**Plasmodium falciparum RNA-binding protein 25, putative (PF3D7_0610200)**

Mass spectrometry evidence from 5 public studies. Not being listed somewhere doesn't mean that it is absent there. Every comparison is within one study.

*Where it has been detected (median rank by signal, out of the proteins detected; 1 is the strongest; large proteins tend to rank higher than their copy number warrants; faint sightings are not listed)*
  cultured cells — no. 1100 of 3800 (2 studies)
  gametocytes — no. 1300 of 4300 (1 study)
  asexual blood stage (Plasmodium falciparum with Homo sapiens) — no. 1900 of 5900 (1 study)
  cultured cells (Plasmodium falciparum with Homo sapiens) — no. 1500 of 2600 (1 study)
  stage V gametocytes — no. 1400 of 2300 (1 study)